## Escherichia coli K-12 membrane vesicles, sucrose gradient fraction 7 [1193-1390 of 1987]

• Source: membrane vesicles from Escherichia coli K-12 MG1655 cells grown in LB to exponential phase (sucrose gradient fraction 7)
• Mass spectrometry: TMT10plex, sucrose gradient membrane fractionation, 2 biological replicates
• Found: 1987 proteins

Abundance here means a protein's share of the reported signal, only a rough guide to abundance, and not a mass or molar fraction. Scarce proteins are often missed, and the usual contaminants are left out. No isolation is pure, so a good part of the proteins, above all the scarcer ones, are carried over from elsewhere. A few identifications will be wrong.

infA (Translation initiation factor IF-1): 0.013%, annotated in: cytoplasm; tsgA (Protein TsgA): 0.013%, annotated in: cell inner membrane; betT (High-affinity choline transport protein): 0.013%, annotated in: cell inner membrane; yjaH (Uncharacterized protein YjaH): 0.013%; metI (D-methionine transport system permease protein MetI): 0.013%, annotated in: cell inner membrane; purL (Phosphoribosylformylglycinamidine synthase): 0.013%, annotated in: cytoplasm; fecD (Fe(3+) dicitrate transport system permease protein FecD): 0.013%, annotated in: cell inner membrane; yhaJ (Probable HTH-type transcriptional regulator YhaJ): 0.013%; groES (Co-chaperonin GroES): 0.013%, annotated in: cytoplasm; speG (Spermidine N(1)-acetyltransferase): 0.013%, annotated in: cytoplasm; menB (1,4-dihydroxy-2-naphthoyl-CoA synthase): 0.013%; dsbA (Thiol:disulfide interchange protein DsbA): 0.013%, annotated in: periplasm; yobD (UPF0266 membrane protein YobD): 0.013%, annotated in: cell inner membrane; mntH (Divalent metal cation transporter MntH): 0.013%, annotated in: cell inner membrane; pqiA (Intermembrane transport protein PqiA): 0.013%, annotated in: cell inner membrane; mpl (UDP-N-acetylmuramate--L-alanyl-gamma-D-glutamyl-meso-2,6-diaminoheptandioate ligase): 0.013%, annotated in: secreted; yjjI (Uncharacterized protein YjjI): 0.013%; manY (PTS system mannose-specific EIIC component): 0.013%, annotated in: cell inner membrane; phoP (Transcriptional regulatory protein PhoP): 0.013%, annotated in: cytoplasm; ybjQ (UPF0145 protein YbjQ): 0.012%; ybhA (Pyridoxal phosphate phosphatase YbhA): 0.012%; mntP (Probable manganese efflux pump MntP): 0.012%, annotated in: cell inner membrane; yjjU (Uncharacterized protein YjjU): 0.012%; mnmA (tRNA-specific 2-thiouridylase MnmA): 0.012%, annotated in: cytoplasm; elyC (Envelope biogenesis factor ElyC): 0.012%, annotated in: cell inner membrane; frmA (S-(hydroxymethyl)glutathione dehydrogenase): 0.012%, annotated in: cytoplasm; ydhK (Uncharacterized transporter YdhK): 0.012%, annotated in: cell membrane; yhaH (Inner membrane protein YhaH): 0.012%, annotated in: cell inner membrane; nikC (Nickel transport system permease protein NikC): 0.012%, annotated in: cell inner membrane.
yhjV (Inner membrane transport protein YhjV): 0.012%, annotated in: cell inner membrane; slmA (Nucleoid occlusion factor SlmA): 0.012%, annotated in: cytoplasm and nucleoid; zapE (Cell division protein ZapE): 0.012%, annotated in: cytoplasm; yffR (Uncharacterized protein YffR): 0.012%; mppA (Periplasmic murein peptide-binding protein MppA): 0.012%, annotated in: periplasm; rsd (Regulator of sigma D): 0.012%, annotated in: cytoplasm; artQ (Arginine ABC transporter permease protein ArtQ): 0.012%, annotated in: cell inner membrane; ribD (Riboflavin biosynthesis protein RibD): 0.012%; yeeZ (Protein YeeZ): 0.012%; yggE (Uncharacterized protein YggE): 0.012%; dxr (1-deoxy-D-xylulose 5-phosphate reductoisomerase): 0.012%; adk (Adenylate kinase): 0.012%, annotated in: cytoplasm; gsiC (Glutathione transport system permease protein GsiC): 0.012%, annotated in: cell inner membrane; rlmF (Ribosomal RNA large subunit methyltransferase F): 0.012%, annotated in: cytoplasm; minE (Cell division topological specificity factor): 0.012%; thiL (Thiamine-monophosphate kinase): 0.012%; yoaE (UPF0053 inner membrane protein YoaE): 0.012%, annotated in: cell inner membrane; cysK (Cysteine synthase A): 0.012%; dgcP (Diguanylate cyclase DgcP): 0.012%; garP (Probable galactarate/D-glucarate transporter GarP): 0.012%, annotated in: cell inner membrane; glpR (Glycerol-3-phosphate regulon repressor): 0.012%; clsB (Cardiolipin synthase B): 0.012%, annotated in: cell membrane; chbC (PTS system N,N'-diacetylchitobiose-specific EIIC component): 0.012%, annotated in: cell inner membrane; msrC (Free methionine-R-sulfoxide reductase): 0.011%; secB (Protein-export protein SecB): 0.011%, annotated in: cytoplasm; moaB (Molybdenum cofactor biosynthesis protein B): 0.011%; zupT (Zinc transporter ZupT): 0.011%, annotated in: cell inner membrane; ptrA (Protease 3): 0.011%, annotated in: periplasm; yicN (Uncharacterized protein YicN): 0.011%.
yfdC (Inner membrane protein YfdC): 0.011%, annotated in: cell inner membrane; lplT (Lysophospholipid transporter LplT): 0.011%, annotated in: cell inner membrane; narI (Respiratory nitrate reductase 1 gamma chain): 0.011%, annotated in: cell inner membrane; ribA (GTP cyclohydrolase-2): 0.011%; alaC (Glutamate-pyruvate aminotransferase AlaC): 0.011%, annotated in: cytoplasm; hupB (DNA-binding protein HU-beta): 0.011%; pcm (Protein-L-isoaspartate O-methyltransferase): 0.011%, annotated in: cytoplasm; yhbY (RNA-binding protein YhbY): 0.011%, annotated in: cytoplasm; yibH (Inner membrane protein YibH): 0.011%, annotated in: cell inner membrane; ypdB (Transcriptional regulatory protein YpdB): 0.011%, annotated in: cytoplasm; yafK (Putative L,D-transpeptidase YafK): 0.011%; narQ (Nitrate/nitrite sensor protein NarQ): 0.011%, annotated in: cell inner membrane; ahpF (Alkyl hydroperoxide reductase subunit F): 0.011%; ilvH (Acetolactate synthase isozyme 3 small subunit): 0.011%; livG (High-affinity branched-chain amino acid transport ATP-binding protein LivG): 0.011%; actP (Cation/acetate symporter ActP): 0.011%, annotated in: cell inner membrane; fumC (Fumarate hydratase class II): 0.011%, annotated in: cytoplasm; rlmH (Ribosomal RNA large subunit methyltransferase H): 0.011%, annotated in: cytoplasm; cspE (Cold shock-like protein CspE): 0.011%, annotated in: cytoplasm; yncE (Uncharacterized protein YncE): 0.011%; wbbL (Rhamnosyltransferase WbbL): 0.011%; raiA (Ribosome-associated inhibitor A): 0.011%; gltX (Glutamate--tRNA ligase): 0.011%, annotated in: cytoplasm; sodA (Superoxide dismutase [Mn]): 0.011%; minC (Septum site-determining protein MinC): 0.011%; fepC (Ferric enterobactin transport ATP-binding protein FepC): 0.011%, annotated in: cell inner membrane; rsxB (Ion-translocating oxidoreductase complex subunit B): 0.011%, annotated in: cell inner membrane; gltD (Glutamate synthase [NADPH] small chain): 0.011%; topB (DNA topoisomerase 3): 0.011%.
zraR (Transcriptional regulatory protein ZraR): 0.011%, annotated in: cytoplasm; cysN (Sulfate adenylyltransferase subunit 1): 0.011%; wecC (UDP-N-acetyl-D-mannosamine dehydrogenase): 0.011%; yraQ (UPF0718 protein YraQ): 0.011%, annotated in: cell membrane; lplA (Lipoate-protein ligase A): 0.011%, annotated in: cytoplasm; ubiJ (Ubiquinone biosynthesis accessory factor UbiJ): 0.011%, annotated in: cytoplasm; radD (Putative DNA repair helicase RadD): 0.011%; ansA (L-asparaginase 1): 0.011%, annotated in: cytoplasm; yeiS (Uncharacterized protein YeiS): 0.011%, annotated in: membrane; ybhS (Probable multidrug ABC transporter permease YbhS): 0.011%, annotated in: cell inner membrane; ubiF (3-demethoxyubiquinol 3-hydroxylase): 0.011%, annotated in: cytoplasm; ybjJ (Inner membrane protein YbjJ): 0.011%, annotated in: cell inner membrane; ygdQ (UPF0053 inner membrane protein YgdQ): 0.011%, annotated in: cell inner membrane; artM (Arginine ABC transporter permease protein ArtM): 0.011%, annotated in: cell inner membrane; aroF (Phospho-2-dehydro-3-deoxyheptonate aldolase, Tyr-sensitive): 0.01%; iscU (Iron-sulfur cluster assembly scaffold protein IscU): 0.01%; yhiM (Inner membrane protein YhiM): 0.01%, annotated in: cell inner membrane; fhuD (Iron(3+)-hydroxamate-binding protein FhuD): 0.01%, annotated in: periplasm; menF (Isochorismate synthase MenF): 0.01%; recD (RecBCD enzyme subunit RecD): 0.01%; rdgC (Recombination-associated protein RdgC): 0.01%, annotated in: cytoplasm and nucleoid; trxA (Thioredoxin 1): 0.01%; folP (Dihydropteroate synthase): 0.01%; tyrP (Tyrosine-specific transport system): 0.01%, annotated in: cell inner membrane; norR (Anaerobic nitric oxide reductase transcription regulator NorR): 0.01%; rlmI (Ribosomal RNA large subunit methyltransferase I): 0.01%, annotated in: cytoplasm; pyrH (Uridylate kinase): 0.01%, annotated in: cytoplasm; clsC (Cardiolipin synthase C): 0.01%; pbpC (Penicillin-binding protein 1C): 0.01%, annotated in: cell inner membrane.
wecE (dTDP-4-amino-4,6-dideoxygalactose transaminase): 0.01%; yjeM (Inner membrane transporter YjeM): 0.01%, annotated in: cell inner membrane; yqgE (UPF0301 protein YqgE): 0.01%; hemC (Porphobilinogen deaminase): 0.01%; mug (G/U mismatch-specific DNA glycosylase): 0.01%, annotated in: cytoplasm; can (Carbonic anhydrase 2): 0.01%; yjaG (Uncharacterized protein YjaG): 0.01%; yhjD (Inner membrane protein YhjD): 0.0099%, annotated in: cell inner membrane; ykgE (Uncharacterized protein YkgE): 0.0099%; pheP (Phenylalanine-specific permease): 0.0099%, annotated in: cell inner membrane; grcA (Autonomous glycyl radical cofactor): 0.0099%; galK (Galactokinase): 0.0099%, annotated in: cytoplasm; luxS (S-ribosylhomocysteine lyase): 0.0098%; sufC (Probable ATP-dependent transporter SufC): 0.0098%, annotated in: cytoplasm; argB (Acetylglutamate kinase): 0.0098%, annotated in: cytoplasm; ybbJ (Inner membrane protein YbbJ): 0.0098%, annotated in: cell inner membrane; wbbH (Putative O-antigen polymerase): 0.0098%, annotated in: cell inner membrane; tar (Methyl-accepting chemotaxis protein II): 0.0098%, annotated in: cell inner membrane; dnaQ (DNA polymerase III subunit epsilon): 0.0097%; proC (Pyrroline-5-carboxylate reductase): 0.0097%, annotated in: cytoplasm; dmlR (HTH-type transcriptional regulator DmlR): 0.0097%; ihfB (Integration host factor subunit beta): 0.0097%, annotated in: cytoplasm; shiA (Shikimate transporter): 0.0097%, annotated in: cell inner membrane; ugpQ (Glycerophosphodiester phosphodiesterase, cytoplasmic): 0.0097%, annotated in: cytoplasm; uvrC (UvrABC system protein C): 0.0097%, annotated in: cytoplasm; galE (UDP-glucose 4-epimerase): 0.0097%; fdhE (Protein FdhE): 0.0096%, annotated in: cytoplasm; malG (Maltose/maltodextrin transport system permease protein MalG): 0.0096%, annotated in: cell inner membrane; yqeB (Uncharacterized protein YqeB): 0.0096%.
ldhA (D-lactate dehydrogenase): 0.0096%; betA (Oxygen-dependent choline dehydrogenase): 0.0096%, annotated in: cell membrane; yebE (Inner membrane protein YebE): 0.0095%, annotated in: cell inner membrane; yehR (Uncharacterized lipoprotein YehR): 0.0095%, annotated in: cell membrane; gnsB (Protein GnsB): 0.0095%; aceB (Malate synthase A): 0.0095%, annotated in: cytoplasm; dsbG (Thiol:disulfide interchange protein DsbG): 0.0095%, annotated in: periplasm; ymfE (Uncharacterized protein YmfE): 0.0095%, annotated in: cell membrane; yaeQ (Uncharacterized protein YaeQ): 0.0094%; folE (GTP cyclohydrolase 1): 0.0094%; serS (Serine--tRNA ligase): 0.0093%, annotated in: cytoplasm; gltA (Citrate synthase): 0.0093%; yheT (Putative esterase YheT): 0.0093%; fetA (Probable iron export ATP-binding protein FetA): 0.0093%, annotated in: cell inner membrane; yqhC (HTH-type transcriptional regulator YqhC): 0.0093%; glpG (Rhomboid protease GlpG): 0.0093%, annotated in: cell inner membrane; ybhR (Probable multidrug ABC transporter permease YbhR): 0.0093%, annotated in: cell inner membrane; ynbB (Uncharacterized protein YnbB): 0.0093%, annotated in: cell membrane; ygfZ (tRNA-modifying protein YgfZ): 0.0093%, annotated in: cytoplasm; speD (S-adenosylmethionine decarboxylase proenzyme): 0.0093%; glk (Glucokinase): 0.0093%, annotated in: cytoplasm; nfrB (Bacteriophage adsorption protein B): 0.0092%, annotated in: cell inner membrane; yfcA (Probable membrane transporter protein YfcA): 0.0092%, annotated in: cell inner membrane; sspA (Stringent starvation protein A): 0.0091%; argP (HTH-type transcriptional regulator ArgP): 0.0091%; ubiT (Ubiquinone biosynthesis accessory factor UbiT): 0.0091%; ynaE (Uncharacterized protein YnaE): 0.0091%; lldP (L-lactate permease): 0.009%, annotated in: cell inner membrane; hisI (Histidine biosynthesis bifunctional protein HisIE): 0.009%, annotated in: cytoplasm.
ubiI (2-octaprenylphenol hydroxylase): 0.0089%, annotated in: cytoplasm; rnhB (Ribonuclease HII): 0.0089%, annotated in: cytoplasm; lpxD (UDP-3-O-(3-hydroxymyristoyl)glucosamine N-acyltransferase): 0.0089%; fliG (Flagellar motor switch protein FliG): 0.0089%, annotated in: cell inner membrane and bacterial flagellum basal body; ptsH (Phosphocarrier protein HPr): 0.0089%, annotated in: cytoplasm; livF (High-affinity branched-chain amino acid transport ATP-binding protein LivF): 0.0089%; panE (2-dehydropantoate 2-reductase): 0.0088%, annotated in: cytoplasm; glnH (Glutamine-binding periplasmic protein): 0.0088%, annotated in: periplasm; gshA (Glutamate--cysteine ligase): 0.0088%; ftnA (Bacterial non-heme ferritin): 0.0088%, annotated in: cytoplasm; fbaB (Fructose-bisphosphate aldolase class 1): 0.0088%, annotated in: cytoplasm; lysC (Lysine-sensitive aspartokinase 3): 0.0088%; rhmD (L-rhamnonate dehydratase): 0.0088%; emrD (Multidrug resistance protein D): 0.0088%, annotated in: cell inner membrane; basR (Transcriptional regulatory protein BasR): 0.0088%, annotated in: cytoplasm; rssB (Regulator of RpoS): 0.0087%; yqjK (Uncharacterized protein YqjK): 0.0087%; patZ (Peptidyl-lysine N-acetyltransferase PatZ): 0.0087%; moeB (Molybdopterin-synthase adenylyltransferase): 0.0087%; yajQ (Nucleotide-binding protein YajQ): 0.0087%; tgt (Queuine tRNA-ribosyltransferase): 0.0087%; engB (Probable GTP-binding protein EngB): 0.0087%; yfbR (5'-deoxynucleotidase YfbR): 0.0086%, annotated in: cytoplasm; csgG (Curli production assembly/transport component CsgG): 0.0086%, annotated in: cell membrane.